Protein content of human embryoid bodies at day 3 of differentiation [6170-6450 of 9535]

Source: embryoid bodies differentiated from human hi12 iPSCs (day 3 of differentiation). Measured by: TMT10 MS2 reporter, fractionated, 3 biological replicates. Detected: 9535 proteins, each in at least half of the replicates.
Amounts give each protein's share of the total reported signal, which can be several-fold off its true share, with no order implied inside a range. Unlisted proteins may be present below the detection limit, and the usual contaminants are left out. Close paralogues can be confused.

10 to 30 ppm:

| gene | protein id | name |
| --- | --- | --- |
| ABCD4 | O14678 | Lysosomal cobalamin transporter ABCD4 |
| ACSM3 | Q53FZ2 | Acyl-coenzyme A synthetase ACSM3, mitochondrial |
| ACTR1B | P42025 | Beta-centractin |
| ACVR1 | Q04771 | Activin receptor type-1 |
| ACVR2B | Q13705 | Activin receptor type-2B |
| ADAMTS19 | Q8TE59 | A disintegrin and metalloproteinase with thrombospondin motifs 19 |
| ADAMTS4 | O75173 | A disintegrin and metalloproteinase with thrombospondin motifs 4 |
| ADSS1 | Q8N142 | Adenylosuccinate synthetase isozyme 1 |
| AKT1S1 | Q96B36 | Proline-rich AKT1 substrate 1 |
| AKT3 | Q9Y243 | RAC-gamma serine/threonine-protein kinase |
| ALPK3 | Q96L96 | Alpha-protein kinase 3 |
| AMFR | Q9UKV5 | E3 ubiquitin-protein ligase AMFR |
| ANAPC10 | Q9UM13 | Anaphase-promoting complex subunit 10 |
| AP4B1 | Q9Y6B7 | AP-4 complex subunit beta-1 |
| AP4M1 | O00189 | AP-4 complex subunit mu-1 |
| APBB1 | O00213 | Amyloid beta precursor protein binding family B member 1 |
| ARB2A | Q8WUF8 | Cotranscriptional regulator ARB2A |
| ARFRP1 | Q13795 | ADP-ribosylation factor-related protein 1 |
| ARHGAP28 | Q9P2N2 | Rho GTPase-activating protein 28 |
| ARHGEF9 | O43307 | Rho guanine nucleotide exchange factor 9 |
| ARL6IP6 | Q8N6S5 | ADP-ribosylation factor-like protein 6-interacting protein 6 |
| ASAP2 | O43150 | Arf-GAP with SH3 domain, ANK repeat and PH domain-containing protein 2 |
| ASRGL1 | Q7L266 | Isoaspartyl peptidase/L-asparaginase |
| B4GALT7 | Q9UBV7 | Beta-1,4-galactosyltransferase 7 |
| BAG4 | O95429 | BAG family molecular chaperone regulator 4 |
| BET1 | O15155 | BET1 homolog |
| BHMT | Q93088 | Betaine--homocysteine S-methyltransferase 1 |
| BIN3 | Q9NQY0 | Bridging integrator 3 |
| BLTP1 | Q2LD37 | Bridge-like lipid transfer protein family member 1 |
| BRK1 | Q8WUW1 | Protein BRICK1 |
| BSCL2 | J3KQ12 | Seipin |
| C1orf122 | Q6ZSJ8 | Uncharacterized protein C1orf122 |
| CACUL1 | Q86Y37 | CDK2-associated and cullin domain-containing protein 1 |
| CADM1 | Q9BY67 | Cell adhesion molecule 1 |
| CALB2 | P22676 | Calretinin |
| CAMK1 | Q14012 | Calcium/calmodulin-dependent protein kinase type 1 |
| CCNL2 | Q96S94 | Cyclin-L2 |
| CD59 | P13987 | CD59 glycoprotein |
| CDC25A | P30304 | M-phase inducer phosphatase 1 |
| CEP120 | Q8N960 | Centrosomal protein of 120 kDa |
| CHST10 | O43529 | Carbohydrate sulfotransferase 10 |
| CINP | Q9BW66 | Cyclin-dependent kinase 2-interacting protein |
| COMMD1 | Q8N668 | COMM domain-containing protein 1 |
| COMTD1 | Q86VU5 | Catechol O-methyltransferase domain-containing protein 1 |
| COX11 | Q9Y6N1 | Cytochrome c oxidase assembly protein COX11, mitochondrial |
| CPT1A | P50416 | Carnitine O-palmitoyltransferase 1, liver isoform |
| CSPG4 | Q6UVK1 | Chondroitin sulfate proteoglycan 4 |
| CSPP1 | Q1MSJ5 | Centrosome and spindle pole-associated protein 1 |
| CTBS | Q01459 | Di-N-acetylchitobiase |
| CUSTOS | Q96C57 | Protein CUSTOS |
| CUTA | O60888 | Protein CutA |
| CXXC5 | Q7LFL8 | CXXC-type zinc finger protein 5 |
| DCAF16 | Q9NXF7 | DDB1- and CUL4-associated factor 16 |
| DCAKD | Q8WVC6 | Dephospho-CoA kinase domain-containing protein |
| DDA1 | Q9BW61 | DET1- and DDB1-associated protein 1 |
| DDX25 | Q9UHL0 | ATP-dependent RNA helicase DDX25 |
| DEFA3/DEFA1 | P59666 | Neutrophil defensin 3 |
| DENND11 | A4D1U4 | DENN domain-containing protein 11 |
| DENND1A | Q8TEH3 | DENN domain-containing protein 1A |
| DEPDC5 | O75140 | GATOR1 complex protein DEPDC5 |
| DERPC | P0CG12 | Decreased expression in renal and prostate cancer protein |
| DNAJB4 | Q9UDY4 | DnaJ homolog subfamily B member 4 |
| DNM3 | Q9UQ16 | Dynamin-3 |
| DPH7 | Q9BTV6 | Diphthine methyltransferase |
| DPM3 | Q9P2X0 | Dolichol-phosphate mannosyltransferase subunit 3 |
| DTX2 | Q86UW9 | Probable E3 ubiquitin-protein ligase DTX2 |
| EAF1 | Q96JC9 | ELL-associated factor 1 |
| EBAG9 | O00559 | Receptor-binding cancer antigen expressed on SiSo cells |
| EEIG2 | Q5T8I3 | EEIG family member 2 |
| ELOVL5 | Q9NYP7 | Very long chain fatty acid elongase 5 |
| EPHA7 | Q15375 | Ephrin type-A receptor 7 |
| ERICH1 | Q86X53 | Glutamate-rich protein 1 |
| ERVK3-1 | Q96A10 | Endogenous retrovirus group K3 member 1 |
| FABP7 | O15540 | Fatty acid-binding protein, brain |
| FAM107B | Q9H098 | Protein FAM107B |
| FAM133B | Q5BKY9 | Protein FAM133B |
| FAM234B | A2RU67 | Protein FAM234B |
| FAM32A | Q9Y421 | Protein FAM32A |
| FAM83H | Q6ZRV2 | Protein FAM83H |
| FANCG | O15287 | Fanconi anemia group G protein |
| FARP2 | O94887 | FERM, ARHGEF and pleckstrin domain-containing protein 2 |
| FEM1B | Q9UK73 | Protein fem-1 homolog B |
| FEM1C | Q96JP0 | Protein fem-1 homolog C |
| FGD1 | P98174 | FYVE, RhoGEF and PH domain-containing protein 1 |
| FHIP1A | Q05DH4 | FHF complex subunit HOOK-interacting protein 1A |
| FOXJ3 | Q9UPW0 | Forkhead box protein J3 |
| FZD3 | Q9NPG1 | Frizzled-3 |
| GOLT1B | Q9Y3E0 | Vesicle transport protein GOT1B |
| GPATCH2 | Q9NW75 | G patch domain-containing protein 2 |
| GPN3 | Q9UHW5 | GPN-loop GTPase 3 |
| GPRC5B | Q9NZH0 | G-protein coupled receptor family C group 5 member B |
| GPRC5C | Q9NQ84 | G-protein coupled receptor family C group 5 member C |
| GTF2A1 | P52655 | Transcription initiation factor IIA subunit 1 |
| GZF1 | Q9H116 | GDNF-inducible zinc finger protein 1 |
| HPGD | P15428 | 15-hydroxyprostaglandin dehydrogenase [NAD(+)] |
| HYCC1 | H7C0W7 | Hyccin PI4KA lipid kinase complex subunit 1 |
| IFT88 | Q13099 | Intraflagellar transport protein 88 homolog |
| IGFBP7 | Q16270 | Insulin-like growth factor-binding protein 7 |
| ISG15 | P05161 | Ubiquitin-like protein ISG15 |
| JAM3 | Q9BX67 | Junctional adhesion molecule C |
| JRK | O75564 | Jerky protein homolog |
| KATNAL1 | Q9BW62 | Katanin p60 ATPase-containing subunit A-like 1 |
| KCTD12 | Q96CX2 | BTB/POZ domain-containing protein KCTD12 |
| KDELR1/KDELR2 | P24390 | ER lumen protein-retaining receptor 1 |
| KIAA0586 | Q9BVV6 | Protein TALPID3 |
| KLF16 | Q9BXK1 | Krueppel-like factor 16 |
| LAGE3 | Q14657 | EKC/KEOPS complex subunit LAGE3 |
| LCMT2 | O60294 | tRNA wybutosine-synthesizing protein 4 |
| LIG4 | P49917 | DNA ligase 4 |
| LRP6 | O75581 | Low-density lipoprotein receptor-related protein 6 |
| MAPK6 | Q16659 | Mitogen-activated protein kinase 6 |
| MAST2 | Q6P0Q8 | Microtubule-associated serine/threonine-protein kinase 2 |
| MED13L | Q71F56 | Mediator of RNA polymerase II transcription subunit 13-like |
| MED22 | Q15528 | Mediator of RNA polymerase II transcription subunit 22 |
| METTL15 | A6NJ78 | 12S rRNA N(4)-cytidine methyltransferase METTL15 |
| MIEF1 | Q9NQG6 | Mitochondrial dynamics protein MIEF1 |
| MLST8 | Q9BVC4 | Target of rapamycin complex subunit LST8 |
| MMAA | Q8IVH4 | Methylmalonic aciduria type A protein, mitochondrial |
| MPV17 | P39210 | Mitochondrial inner membrane protein Mpv17 |
| MRM2 | Q9UI43 | rRNA methyltransferase 2, mitochondrial |
| MRPL42 | Q9Y6G3 | Large ribosomal subunit protein mL42 |
| MRPL54 | Q6P161 | Large ribosomal subunit protein mL54 |
| MT1F | P04733 | Metallothionein-1F |
| MTFR1 | Q15390 | Mitochondrial fission regulator 1 |
| MTPN | P58546 | Myotrophin |
| NCEH1 | Q6PIU2 | Neutral cholesterol ester hydrolase 1 |
| NCKAP5L | Q9HCH0 | Nck-associated protein 5-like |
| NCOA3 | Q9Y6Q9 | Nuclear receptor coactivator 3 |
| NDE1 | Q9NXR1 | Nuclear distribution protein nudE homolog 1 |
| NDUFA3 | O95167 | NADH dehydrogenase [ubiquinone] 1 alpha subcomplex subunit 3 |
| NDUFV3 | P56181 | NADH dehydrogenase [ubiquinone] flavoprotein 3, mitochondrial |
| NFATC4 | Q14934 | Nuclear factor of activated T-cells, cytoplasmic 4 |
| NFKB1 | P19838 | Nuclear factor NF-kappa-B p105 subunit |
| NGRN | Q9NPE2 | Neugrin |
| NOVA1 | P51513 | RNA-binding protein Nova-1 |
| NR3C1 | P04150 | Glucocorticoid receptor |
| NSG1 | P42857 | Neuronal vesicle trafficking-associated protein 1 |
| NUDT3 | O95989 | Diphosphoinositol polyphosphate phosphohydrolase 1 |
| NXT2 | Q9NPJ8 | NTF2-related export protein 2 |
| OGFOD2 | Q6N063 | 2-oxoglutarate and iron-dependent oxygenase domain-containing protein 2 |
| OMA1 | Q96E52 | Metalloendopeptidase OMA1, mitochondrial |
| OXNAD1 | Q96HP4 | Oxidoreductase NAD-binding domain-containing protein 1 |
| PCDH7 | O60245 | Protocadherin-7 |
| PDE3B | Q13370 | cGMP-inhibited 3',5'-cyclic phosphodiesterase 3B |
| PGAP1 | Q75T13 | GPI inositol-deacylase |
| PHF12 | Q96QT6 | PHD finger protein 12 |
| PIAS3 | Q9Y6X2 | E3 SUMO-protein ligase PIAS3 |
| PIK3CB | P42338 | Phosphatidylinositol 4,5-bisphosphate 3-kinase catalytic subunit beta isoform |
| PIP5K1C | O60331 | Phosphatidylinositol 4-phosphate 5-kinase type-1 gamma |
| PJA1 | Q8NG27 | E3 ubiquitin-protein ligase Praja-1 |
| PLEKHJ1 | Q9NW61 | Pleckstrin homology domain-containing family J member 1 |
| PLPPR3 | Q6T4P5 | Phospholipid phosphatase-related protein type 3 |
| PLSCR3 | Q9NRY6 | Phospholipid scramblase 3 |
| POLL | Q9UGP5 | DNA polymerase lambda |
| PPP1R37 | O75864 | Protein phosphatase 1 regulatory subunit 37 |
| PPP2R3B | Q9Y5P8 | Serine/threonine-protein phosphatase 2A regulatory subunit B'' subunit beta |
| PPT2 | Q9UMR5 | Lysosomal thioesterase PPT2 |
| PREX1 | Q8TCU6 | Phosphatidylinositol 3,4,5-trisphosphate-dependent Rac exchanger 1 protein |
| PRICKLE1 | Q96MT3 | Prickle-like protein 1 |
| PRKACB | P22694 | cAMP-dependent protein kinase catalytic subunit beta |
| PSEN1 | P49768 | Presenilin-1 |
| PSMG4 | Q5JS54 | Proteasome assembly chaperone 4 |
| PTDSS2 | Q9BVG9 | Phosphatidylserine synthase 2 |
| PTOV1 | Q86YD1 | Prostate tumor-overexpressed gene 1 protein |
| PTTG1/PTTG2/PTTG3P | O95997 | Securin |
| PYGO2 | Q9BRQ0 | Pygopus homolog 2 |
| R3HDM2 | Q9Y2K5 | R3H domain-containing protein 2 |
| RAB20 | Q9NX57 | Ras-related protein Rab-20 |
| RAB3C | Q96E17 | Ras-related protein Rab-3C |
| RAB3IP | Q96QF0 | Rab-3A-interacting protein |
| RAB6B | Q9NRW1 | Ras-related protein Rab-6B |
| RABEP2 | Q9H5N1 | Rab GTPase-binding effector protein 2 |
| RBMS2 | Q15434 | RNA-binding motif, single-stranded-interacting protein 2 |
| RCCD1 | A6NED2 | RCC1 domain-containing protein 1 |
| REEP3 | Q6NUK4 | Receptor expression-enhancing protein 3 |
| RFLNB | Q8N5W9 | Refilin-B |
| RHOB | P62745 | Rho-related GTP-binding protein RhoB |
| RMC1 | Q96DM3 | Regulator of MON1-CCZ1 complex |
| RNF130 | Q86XS8 | E3 ubiquitin-protein ligase RNF130 |
| RNF167 | Q9H6Y7 | E3 ubiquitin-protein ligase RNF167 |
| RPS6KA4 | O75676 | Ribosomal protein S6 kinase alpha-4 |
| RRAS | P10301 | Ras-related protein R-Ras |
| SAR1B | Q9Y6B6 | Small COPII coat GTPase SAR1B |
| SCAMP2 | O15127 | Secretory carrier-associated membrane protein 2 |
| SCAMP4 | Q969E2 | Secretory carrier-associated membrane protein 4 |
| SCFD2 | Q8WU76 | Sec1 family domain-containing protein 2 |
| SCRN2 | Q96FV2 | Secernin-2 |
| SELENOW | P63302 | Selenoprotein W |
| SENP1 | Q9P0U3 | Sentrin-specific protease 1 |
| SERINC1 | Q9NRX5 | Serine incorporator 1 |
| SERINC5 | Q86VE9 | Serine incorporator 5 |
| SERPINA3 | P01011 | Alpha-1-antichymotrypsin |
| SHFL | Q9NUL5 | Shiftless antiviral inhibitor of ribosomal frameshifting protein |
| SHQ1 | Q6PI26 | Protein SHQ1 homolog |
| SLC25A32 | Q9H2D1 | Solute carrier family 25 member 32 |
| SLC25A33 | Q9BSK2 | Solute carrier family 25 member 33 |
| SLC26A6 | Q9BXS9 | Solute carrier family 26 member 6 |
| SLC27A6 | Q9Y2P4 | Long-chain fatty acid transport protein 6 |
| SLC38A5 | Q8WUX1 | Sodium-coupled neutral amino acid transporter 5 |
| SLC38A7 | Q9NVC3 | Sodium-coupled neutral amino acid transporter 7 |
| SLC39A11 | Q8N1S5 | Zinc transporter ZIP11 |
| SLC43A2 | Q8N370 | Large neutral amino acids transporter small subunit 4 |
| SLC43A3 | Q8NBI5 | Equilibrative nucleobase transporter 1 |
| SLF1 | Q9BQI6 | SMC5-SMC6 complex localization factor protein 1 |
| SLX4 | Q8IY92 | Structure-specific endonuclease subunit SLX4 |
| SMAD5 | Q99717 | Mothers against decapentaplegic homolog 5 |
| SMIM20 | Q8N5G0 | Small integral membrane protein 20 |
| SMIM8 | Q96KF7 | Small integral membrane protein 8 |
| SOX15 | O60248 | Transcription factor SOX-15 |
| SSNA1 | O43805 | Microtubule nucleation factor SSNA1 |
| ST7 | Q9NRC1 | Suppressor of tumorigenicity 7 protein |
| STIM2 | Q9P246 | Stromal interaction molecule 2 |
| STK35 | Q8TDR2 | Serine/threonine-protein kinase 35 |
| STYX | Q8WUJ0 | Serine/threonine/tyrosine-interacting protein |
| SUFU | Q9UMX1 | Suppressor of fused homolog |
| SYT2 | Q8N9I0 | Synaptotagmin-2 |
| TANC1 | Q9C0D5 | Protein TANC1 |
| TAP1 | Q03518 | Antigen peptide transporter 1 |
| TBC1D16 | Q8TBP0 | TBC1 domain family member 16 |
| TCEA2 | Q15560 | Transcription elongation factor A protein 2 |
| TCEAL2 | Q9H3H9 | Transcription elongation factor A protein-like 2 |
| TEAD1 | P28347 | Transcriptional enhancer factor TEF-1 |
| TEK | Q02763 | Angiopoietin-1 receptor |
| TFDP1 | Q14186 | Transcription factor Dp-1 |
| TFE3 | P19532 | Transcription factor E3 |
| TKT | A0A0B4J1R6 |  |
| TMCC1 | O94876 | Transmembrane and coiled-coil domains protein 1 |
| TMEM115 | Q12893 | Transmembrane protein 115 |
| TMEM141 | Q96I45 | Transmembrane protein 141 |
| TMEM237 | Q96Q45 | Transmembrane protein 237 |
| TMEM35A | Q53FP2 | Novel acetylcholine receptor chaperone |
| TMEM63B | Q5T3F8 | Mechanosensitive cation channel TMEM63B |
| TMEM65 | Q6PI78 | Transmembrane protein 65 |
| TMEM70 | Q9BUB7 | Transmembrane protein 70, mitochondrial |
| TMUB1 | Q9BVT8 | Transmembrane and ubiquitin-like domain-containing protein 1 |
| TMX4 | Q9H1E5 | Thioredoxin-related transmembrane protein 4 |
| TNRC6A | Q8NDV7 | Trinucleotide repeat-containing gene 6A protein |
| TOP1MT | Q969P6 | DNA topoisomerase I, mitochondrial |
| TOPORS | Q9NS56 | E3 ubiquitin-protein ligase Topors |
| TPP1 | O14773 | Tripeptidyl-peptidase 1 |
| TRAPPC5 | Q8IUR0 | Trafficking protein particle complex subunit 5 |
| TRIM39-RPP21 | A0A096LP39 | Ribonuclease P/MRP subunit p21 |
| TRPC4AP | Q8TEL6 | Short transient receptor potential channel 4-associated protein |
| TSEN34 | Q9BSV6 | tRNA-splicing endonuclease subunit Sen34 |
| TSR2 | Q969E8 | Pre-rRNA-processing protein TSR2 homolog |
| TTC7A | Q9ULT0 | Tetratricopeptide repeat protein 7A |
| TTC9C | Q8N5M4 | Tetratricopeptide repeat protein 9C |
| UBASH3B | Q8TF42 | Ubiquitin-associated and SH3 domain-containing protein B |
| UBE2D1/UBE2D4 | P51668 | Ubiquitin-conjugating enzyme E2 D1 |
| UBE2F | Q969M7 | NEDD8-conjugating enzyme UBE2F |
| UBE2J1 | Q9Y385 | Ubiquitin-conjugating enzyme E2 J1 |
| UBL4A | P11441 | Ubiquitin-like protein 4A |
| UBQLN2 | Q9UHD9 | Ubiquilin-2 |
| UBXN2B | Q14CS0 | UBX domain-containing protein 2B |
| UFM1 | P61960 | Ubiquitin-fold modifier 1 |
| ULK1 | O75385 | Serine/threonine-protein kinase ULK1 |
| UXT | Q9UBK9 | Protein UXT |
| VAV3 | Q9UKW4 | Guanine nucleotide exchange factor VAV3 |
| VMA22 | Q96NT0 | Vacuolar ATPase assembly protein VMA22 |
| WDR25 | Q64LD2 | WD repeat-containing protein 25 |
| WDR47 | O94967 | WD repeat-containing protein 47 |
| WDR54 | Q9H977 | WD repeat-containing protein 54 |
| WDR73 | Q6P4I2 | Integrator complex assembly factor WDR73 |
| YBEY | P58557 | Endoribonuclease YbeY |
| ZBTB1 | Q9Y2K1 | Zinc finger and BTB domain-containing protein 1 |
| ZBTB2 | Q8N680 | Zinc finger and BTB domain-containing protein 2 |
| ZBTB21 | Q9ULJ3 | Zinc finger and BTB domain-containing protein 21 |
| ZC3H10 | Q96K80 | Zinc finger CCCH domain-containing protein 10 |
| ZFP91 | Q96JP5 | E3 ubiquitin-protein ligase ZFP91 |
| ZFX/ZFY | P17010 | Zinc finger X-chromosomal protein |
| ZFYVE9 | O95405 | Zinc finger FYVE domain-containing protein 9 |
| ZMAT4 | Q9H898 | Zinc finger matrin-type protein 4 |
| ZNF114 | Q8NC26 | Zinc finger protein 114 |
| ZNF525 | Q8N782 | Zinc finger protein 525 |
| ZNF589 | Q86UQ0 | Zinc finger protein 589 |
| ZNF616 | Q08AN1 | Zinc finger protein 616 |
| ZNF646 | O15015 | Zinc finger protein 646 |
| ZNF813 | Q6ZN06 | Zinc finger protein 813 |
| ZNF85 | Q03923 | Zinc finger protein 85 |
| ZRSR2/ZRSR2P1 | Q15696 | U2 small nuclear ribonucleoprotein auxiliary factor 35 kDa subunit-related protein 2 |
| ZSCAN21 | Q9Y5A6 | Zinc finger and SCAN domain-containing protein 21 |